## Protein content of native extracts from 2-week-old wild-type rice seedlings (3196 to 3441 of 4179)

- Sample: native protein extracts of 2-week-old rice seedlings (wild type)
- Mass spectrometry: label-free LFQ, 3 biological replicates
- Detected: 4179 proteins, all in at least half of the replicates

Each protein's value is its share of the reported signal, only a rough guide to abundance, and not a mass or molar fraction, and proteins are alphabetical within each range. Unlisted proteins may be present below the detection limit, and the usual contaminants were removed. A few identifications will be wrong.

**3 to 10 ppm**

| Gene name | Description |
| --- | --- |
| AGO1A | Protein argonaute 1A |
| AGPL3 | Glucose-1-phosphate adenylyltransferase large subunit 3, chloroplastic/amyloplastic |
| APX3 | Probable L-ascorbate peroxidase 3, peroxisomal |
| APY2 | Probable apyrase 2 |
| B1329D01.9-1 | Os01g0367400 protein |
| BIP103 | Proton pump-interactor BIP103 |
| CBL6 | Calcineurin B-like protein 6 |
| CBP | Calcium-binding protein CBP |
| CDT5 | Protein CADMIUM TOLERANCE 5 |
| CPK15 | Calcium-dependent protein kinase 15 |
| CYP72A32 | Cytochrome P450 (CYP72C)-like |
| EGY3 | Probable zinc metalloprotease EGY3, chloroplastic |
| FCA | Flowering time control protein FCA |
| GASR2 | Gibberellin stimulated transcript related protein 2 |
| GH3.5 | Jasmonoyl--L-amino acid synthetase GH3.5 |
| GLO4 | Peroxisomal (S)-2-hydroxy-acid oxidase GLO4 |
| HATB | Probable histone acetyltransferase type B catalytic subunit |
| HIRL1/HIRL2 | Hypersensitive-induced response protein-like protein 1 |
| HMA4 | Copper-transporting ATPase HMA4 |
| HXK3 | Hexokinase-3 |
| ILL5 | IAA-amino acid hydrolase ILR1-like 5 |
| IRL5 | Plant intracellular Ras-group-related LRR protein 5 |
| LAC7 | Laccase-7 |
| LOC_Os03g14830 | Os03g0253100 protein |
| LOC_Os03g17020 | ARF GAP-like zinc finger-containing protein ZIGA2, putative, expressed |
| LOC_Os03g20290 | Eukaryotic aspartyl protease family protein, expressed |
| LOC_Os03g22880 | Nucleolar protein Nop56, putative, expressed |
| LOC_Os03g24860 | Os03g0363500 protein |
| LOC_Os03g61680 | Huntingtin interacting protein K, putative, expressed |
| LOC_Os03g64050 | Expressed protein |
| LOC_Os10g31900 | Os10g0457000 protein |
| LOC_Os11g07500 | DEAD/DEAH box helicase family protein, expressed |
| LOC_Os11g12330 | NB-ARC domain containing protein, expressed |
| LOC_Os11g32240 | Cytochrome P450 51, putative, expressed |
| LOC_Os12g07500 | Expressed protein |
| LOC_Os12g30060 | KE2 family protein, expressed |
| LRR1 | Leucine-rich repeat protein 1 |
| LST8 | Target of rapamycin complex subunit LST8 |
| MFT1 | Protein MOTHER of FT and TFL1 homolog 1 |
| NCL1 | Sodium/calcium exchanger NCL1 |
| OEP21 | Outer envelope pore protein 21, chloroplastic |
| OJ1299_A11.16-1 | Os09g0425900 protein |
| OJ1513_F02.108 | Eukaryotic translation initiation factor 5A |
| Os01g0106800 | Os01g0106800 protein |
| Os01g0187400 | Os01g0187400 protein |
| Os01g0190000 | Os01g0190000 protein |
| Os01g0195500 | Translation machinery-associated protein 22 |
| Os01g0207400 | Os01g0207400 protein |
| Os01g0210300 | Os01g0210300 protein |
| Os01g0265200 | Os01g0265200 protein |
| Os01g0276500 | Os01g0276500 protein |
| Os01g0279200 | Os01g0279200 protein |
| Os01g0518500 | Alpha-galactosidase |
| Os01g0589100 | Os01g0589100 protein |
| Os01g0612900 | Os01g0612900 protein |
| Os01g0613300 | Os01g0613300 protein |
| Os01g0642200 | Os01g0642200 protein |
| Os01g0663400 | Os01g0663400 protein |
| Os01g0720500 | Chlorophyll a-b binding protein, chloroplastic |
| Os01g0722800 | 4-hydroxy-4-methyl-2-oxoglutarate aldolase |
| Os01g0832000 | Probable phytol kinase 2, chloroplastic |
| Os01g0834700 | Zinc finger CCCH domain-containing protein 11 |
| Os01g0851400 | Putative ataxin-3 homolog |
| Os01g0889800 | Os01g0889800 protein |
| Os01g0911300 | Os01g0911300 protein |
| Os02g0116500 | Os02g0116500 protein |
| Os02g0126700 | Os02g0126700 protein |
| Os02g0152600 | Os02g0152600 protein |
| Os02g0254700 | Os02g0254700 protein |
| Os02g0255700 | Os02g0255700 protein |
| Os02g0439700 | Os02g0439700 protein |
| Os02g0448400 | Os02g0448400 protein |
| Os02g0491400 | Os02g0491400 protein |
| Os02g0510100 | Os02g0510100 protein |
| Os02g0533000 | Os02g0533000 protein |
| Os02g0557600 | Os02g0557600 protein |
| Os02g0567800 | Os02g0567800 protein |
| Os02g0634600 | Os02g0634600 protein |
| Os02g0642300 | Probable ascorbate-specific transmembrane electron transporter 1 |
| Os02g0647900 | Aldehyde dehydrogenase |
| Os02g0664200 | Os02g0664200 protein |
| Os02g0735100 | Os02g0735100 protein |
| Os02g0741900 | Os02g0741900 protein |
| Os02g0802400 | Os02g0802400 protein |
| Os02g0816100 | Os02g0816100 protein |
| Os02g0832800 | N-acetylglucosaminyltransferase I-like protein |
| Os03g0102100 | Formyl transferase family protein, expressed |
| Os03g0111100 | Folylpolyglutamate synthase |
| Os03g0129200 | Os03g0129200 protein |
| Os03g0145800 | Os03g0145800 protein |
| Os03g0166800 | Os03g0166800 protein |
| Os03g0181500 | 3-ketoacyl-CoA synthase |
| Os03g0191400 | Os03g0191400 protein |
| Os03g0220100 | 3-ketoacyl-CoA synthase |
| Os03g0291500 | Asparagine synthetase [glutamine-hydrolyzing] 1 |
| Os03g0307400 | Expressed protein |
| Os03g0344900 | ATP-dependent Clp protease proteolytic subunit |
| Os03g0395300 | Os03g0395300 protein |
| Os03g0405000 | Reticulon-like protein |
| Os03g0579000 | Membrane-associated zinc metalloprotease family protein, expressed |
| Os03g0597600 | Os03g0597600 protein |
| Os03g0693900/Os03g0693700/Os03g0694000/… | Germin-like protein 3-5 |
| Os03g0717600 | Os03g0717600 protein |
| Os03g0731100 | Os03g0731100 protein |
| Os03g0737800 | Os03g0737800 protein |
| Os03g0784400 | Os03g0784400 protein |
| Os03g0805600 | Os03g0805600 protein |
| Os04g0184100 | Os04g0184100 protein |
| Os04g0208200 | Os04g0208200 protein |
| Os04g0212200 | Os04g0212200 protein |
| Os04g0337201 | Os04g0337201 protein |
| Os04g0372700 | Os04g0372700 protein |
| Os04g0376500 | Eukaryotic translation initiation factor 3 subunit H |
| Os04g0379900 | Stearoyl-[acyl-carrier-protein] 9-desaturase 5, chloroplastic |
| Os04g0382100 | Os04g0382100 protein |
| Os04g0382700 | OSJNBa0072D21.14 protein |
| Os04g0435500 | OSJNBb0086G13.14 protein |
| Os04g0450100 | Os04g0450100 protein |
| Os04g0480100 | Os04g0480100 protein |
| Os04g0485100 | OJ000223_09.6 protein |
| Os04g0504000 | Os04g0504000 protein |
| Os04g0524400 | Os04g0524400 protein |
| Os04g0527800 | OSJNBa0038O10.22 protein |
| Os04g0565400 | Glycosyltransferase |
| Os04g0606400 | alpha-1,2-Mannosidase |
| Os04g0610500 | Methionine aminopeptidase 1 |
| Os04g0669500 | Probable carboxylesterase Os04g0669500 |
| Os05g0105800 | Os05g0105800 protein |
| Os05g0149600 | Os05g0149600 protein |
| Os05g0158400 | Os05g0158400 protein |
| Os05g0176000 | Os05g0176000 protein |
| Os05g0270200 | Os05g0270200 protein |
| Os05g0279400 | Os05g0279400 protein |
| Os05g0310800 | Coatomer subunit delta-1 |
| Os05g0357800 | Os05g0357800 protein |
| Os05g0382900 | Annexin |
| Os05g0419000 | Os05g0419000 protein |
| Os05g0429500 | Os05g0429500 protein |
| Os05g0465100 | Os05g0465100 protein |
| Os05g0468800 | Os05g0468800 protein |
| Os05g0499600 | Glycosyltransferase |
| Os05g0516800 | Os05g0516800 protein |
| Os05g0566500 | Eukaryotic translation initiation factor 3 subunit D |
| Os05g0589000 | Os05g0589000 protein |
| Os05g0592600 | Os05g0592600 protein |
| Os06g0103400 | Os06g0103400 protein |
| Os06g0104400 | Os06g0104400 protein |
| Os06g0113150 | Os06g0113150 protein |
| Os06g0115100 | Os06g0115100 protein |
| Os06g0130500 | Peptidyl-prolyl cis-trans isomerase |
| Os06g0145800 | Os06g0145800 protein |
| Os06g0220000 | Os06g0220000 protein |
| Os06g0237502 | Os06g0237502 protein |
| Os06g0254600 | Os06g0254600 protein |
| Os06g0496000 | AlphaSNBP(B)-like |
| Os06g0549300 | Os06g0549300 protein |
| Os06g0563300 | Serine/threonine protein phosphatase 2A 55 kDa regulatory subunit B alpha isoform |
| Os06g0607200 | Os06g0607200 protein |
| Os06g0614300 | Os06g0614300 protein |
| Os06g0644100 | Os06g0644100 protein |
| Os06g0651600 | Probable protein phosphatase 2C 58 |
| Os07g0148800 | Os07g0148800 protein |
| Os07g0162900 | Os07g0162900 protein |
| Os07g0245100 | Os07g0245100 protein |
| Os07g0252000 | Probable cytosolic iron-sulfur protein assembly protein CIAO1 homolog |
| Os07g0274800 | Os07g0274800 protein |
| Os07g0490400 | Os07g0490400 protein |
| Os07g0509700 | Os07g0509700 protein |
| Os07g0538400 | Os07g0538400 protein |
| Os07g0608400 | PHD finger protein ALFIN-LIKE 9 |
| Os07g0608700 | Os07g0608700 protein |
| Os07g0686900 | Os07g0686900 protein |
| Os07g0687100 | Os07g0687100 protein |
| Os08g0144000 | Myb transcription factor |
| Os08g0169800 | Haloacid dehalogenase-like hydrolase-like protein |
| Os08g0175200 | Os08g0175200 protein |
| Os08g0254900 | Os08g0254900 protein |
| Os08g0542000 | Methionine aminopeptidase 2 |
| Os08g0547800 | Os08g0547800 protein |
| Os08g0566900 | Os08g0566900 protein |
| Os09g0123300 | Nodulation receptor kinase-like protein |
| Os09g0270900 | Os09g0270900 protein |
| Os09g0294000 | Aspartate kinase-homoserine dehydrogenase |
| Os09g0306700 | Os09g0306700 protein |
| Os09g0365900 | Os09g0365900 protein |
| Os09g0394900 | Annexin |
| Os09g0444200 | Os09g0444200 protein |
| Os09g0503100 | Os09g0503100 protein |
| Os09g0513600 | Os09g0513600 protein |
| Os09g0553300 | Os09g0553300 protein |
| Os09g0563300 | Os09g0563300 protein |
| Os09g0570300 | Os09g0570300 protein |
| Os09g0572900 | Os09g0572900 protein |
| Os10g0375600 | Anther ethylene-upregulated protein ER1, putative, expressed |
| Os10g0413500 | Os10g0413500 protein |
| Os10g0444400 | Appr-1-p processing enzyme family protein, putative, expressed |
| Os10g0465900 | Os10g0465900 protein |
| Os10g0471350 | Os10g0471350 protein |
| Os10g0476000 | Adaptin ear-binding coat-associated protein 2, putative, expressed |
| Os10g0508000 | Os10g0508000 protein |
| Os10g0515200 | Os10g0515200 protein |
| Os11g0120600 | Os11g0120600 protein |
| Os11g0131700 | Os11g0131700 protein |
| Os11g0132700 | Os11g0132700 protein |
| Os11g0241700 | Expressed protein |
| Os11g0489250 | Cytochrome P450 family protein, expressed |
| Os11g0620100 | Os11g0620100 protein |
| Os12g0169000 | Os12g0169000 protein |
| Os12g0171200 | Os12g0171200 protein |
| Os12g0177500 | Eukaryotic aspartyl protease family protein, expressed |
| Os12g0234800 | Urease |
| Os12g0263000 | Os12g0263000 protein |
| Os12g0285500 | Probable Ufm1-specific protease |
| Os12g0428000 | Os12g0428000 protein |
| OSH45 | Homeobox protein knotted-1-like 13 |
| OsIDHc | NAD-dependent isocitrate dehydrogenase c |
| OSJNBa0027J18.18 | Os03g0734000 protein |
| OSJNBa0041A02.14 | OSJNBa0041A02.14 protein |
| OSJNBa0064D20.9 | OSJNBa0064D20.9 protein |
| OSJNBa0065F09.12 | DnaJ domain containing protein, expressed |
| P0017B12.25-2 | Isoleucyl-tRNA synthetase-like |
| P0264G11.1-1 | Peroxidase |
| P0410E01.41-1 | Os01g0614900 protein |
| P0450A04.139 | Os07g0668200 protein |
| P0481E12.49-1 | GTP-binding protein GTP1 |
| P0482D04.9 | Os01g0925800 protein |
| P0518C01.4-1 | Os01g0970700 protein |
| P0524E08.116 | Os07g0623600 protein |
| P0534A03.127 | Os07g0549800 protein |
| P0596H10.38-1 | GHMP kinase-like |
| P0703B01.21-1 | Os02g0575500 protein |
| PAD1 | Proteasome subunit alpha type-7-B |
| PDRP1 | Probable pyruvate, phosphate dikinase regulatory protein, chloroplastic |
| PIP1-3 | Aquaporin PIP 1-3 |
| PLD2 | Phospholipase D alpha 2 |
| RIBA3 | Probable monofunctional riboflavin biosynthesis protein RIBA 3, chloroplastic |
| SERK4 | LRR receptor kinase SERK2 |
| SPS2 | Probable sucrose-phosphate synthase 2 |
| TAP46 | PP2A regulatory subunit TAP46 |
| TPK3 | Thiamine pyrophosphokinase 3 |
| TUBB5 | Tubulin beta-5 chain |
| TUBG2 | Tubulin gamma-2 chain |
| UGE-1 | UDP-glucose 4-epimerase 1 |
| V2 | Guanylate kinase 2, chloroplastic/mitochondrial |
| VDAC6 | Mitochondrial outer membrane protein porin 6 |
| VPE1 | Vacuolar-processing enzyme beta-isozyme 1 |